# cobB (Cobyrinate a,c-diamide synthase) in Clostridioides difficile [Q180T2]

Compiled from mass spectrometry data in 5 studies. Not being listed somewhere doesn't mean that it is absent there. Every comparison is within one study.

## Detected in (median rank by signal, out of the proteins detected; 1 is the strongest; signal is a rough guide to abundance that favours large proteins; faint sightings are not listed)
* cultured cells (Clostridioides difficile with Agathobacter rectalis)  #340 of 1700 (1 study)
* cultured cells  #610 of 1600 (3 studies, 560 to 750)

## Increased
* Clostridioides difficile 630 grown anaerobically in mGAM medium | co-culture with Agathobacter rectalis vs mono-culture | 1.8-fold (n=4)
* spores of Clostridioides difficile 630 vs vegetative cells of Clostridioides difficile 630 grown in culture | spores vs vegetative cells | 1.6-fold (n=3)

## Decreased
* Clostridioides difficile ATCC 9689 cells grown in RCM medium in a transwell bottom chamber | co-culture with Bifidobacterium longum (separated by transwell membrane, 10 h) vs monoculture | 1.7-fold (n=4)